**Equus caballus aldehyde dehydrogenase 18 family, member A1 (ALDH18A1) [ENSECAP00000015003]**

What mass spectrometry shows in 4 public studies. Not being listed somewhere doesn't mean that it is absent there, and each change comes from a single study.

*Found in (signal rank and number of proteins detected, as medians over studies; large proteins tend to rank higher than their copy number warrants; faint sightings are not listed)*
  myofibroblasts — rank 600 of 3200 (1 study)
  right atrium — rank 900 of 4800 (1 study)
  right ventricle — rank 940 of 4600 (1 study)
  left ventricle — rank 1100 of 4500 (1 study)
  left atrium — rank 1400 of 3100 (3 studies, 900 to 2000)